Ig lambda-2 chain C region (Iglc2), Mus musculus

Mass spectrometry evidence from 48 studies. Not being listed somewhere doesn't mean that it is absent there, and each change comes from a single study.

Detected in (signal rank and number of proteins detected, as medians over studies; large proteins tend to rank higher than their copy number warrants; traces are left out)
- blood serum — no. 110 of 840 (3 studies, 87 to 160)
- efferent mesenteric lymph — no. 74 of 350 (1 study)
- afferent mesenteric lymph — no. 74 of 330 (1 study)
- ascites — no. 180 of 1500 (2 studies, 170 to 200)
- synovial fluid — no. 360 of 2000 (1 study)
- blood plasma — no. 180 of 470 (16 studies, middle half 160 to 260)
- bronchoalveolar lavage fluid — no. 370 of 1900 (2 studies, 220 to 530)
- blood plasma (Mus musculus with Candida albicans) — no. 200 of 450 (1 study)
- spleen — no. 2100 of 8100 (5 studies, 2000 to 5600)
- colon — no. 2800 of 7500 (3 studies, 2700 to 4300)
- intestine — no. 3900 of 6200 (2 studies, 3000 to 4900)
- liver — no. 3700 of 5500 (2 studies, 2500 to 4900)
- brown adipose tissue — no. 4500 of 7000 (2 studies, 3500 to 5400)
- kidney — no. 4700 of 7700 (2 studies, 4600 to 4800)
- lung — no. 5000 of 8500 (2 studies, 4300 to 5600)
- testis — no. 5100 of 8400 (1 study)

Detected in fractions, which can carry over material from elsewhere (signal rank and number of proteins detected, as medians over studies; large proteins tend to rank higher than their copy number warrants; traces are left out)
- blood serum, extracellular vesicles (Mus musculus with Leishmania infantum) — no. 82 of 280 (1 study)
- blood plasma, extracellular vesicles — no. 150 of 670 (1 study)

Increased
- B cells purified from lymph nodes of adult C57BL/6 mice; anti-CD40 + IL-4 (40 h) vs naive: 1.9-fold (n=3)
- tibial bone marrow of adult male C57BL/6JCrl mice; adenine-induced chronic kidney disease vs control diet, both vehicle-treated: 1.7-fold (n=5)
- spleen of C57BL/6J mice; 4 weeks vs 1 week of age: 8.5-fold (n=10)

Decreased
- primary B cells from mouse lymph nodes; activated vs naive: 1.9-fold (n=3)
- B cells purified from lymph nodes of adult C57BL/6 mice; anti-IgM (40 h) vs naive: 2.5-fold (n=3)
- B cells purified from lymph nodes of adult C57BL/6 mice; anti-IgM + anti-CD40 (40 h) vs naive: 2.9-fold (n=3)
- B cells purified from lymph nodes of adult C57BL/6 mice; anti-IgM + anti-CD40 + IL-4 (40 h) vs naive: 1.9-fold (n=3)
- blood plasma of UM-HET3 mice; rapamycin vs control: 1.9-fold (n=26)
- kidney of adult male C57BL/6 mice; sepsis-associated acute kidney injury vs sepsis without kidney injury, both 24 h after LPS: 2.7-fold (n=6)
- livers of adult female mice after 24 h fasting; hepatocyte Tsc1 knockout vs wild type: 1.3-fold (n=4)
- livers of adult female mice after 24 h fasting; hepatocyte Tsc1 knockout with RagA GTP vs wild type: 1.3-fold (n=4)
- visceral white adipose tissue of adult male C57BL/6 mice; high-fat diet in low responders vs control diet: 2-fold (n=6)

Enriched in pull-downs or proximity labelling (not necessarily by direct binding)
- immunoprecipitates from wild-type E16.5 foetal testes of mice; anti-TPR IP vs control rabbit serum IP: 2.5-fold (n=3)
- immunoprecipitates from liver nuclear extracts of mice; anti-PER2 immunoprecipitation vs IgG control, wild-type extract: quantified only in PER2 IP wild-type (n=2)
- immunoprecipitates from liver nuclear extracts of mice; anti-PER2 immunoprecipitation from wild-type vs Per1/2 knockout extract: quantified only in PER2 IP wild-type (n=2)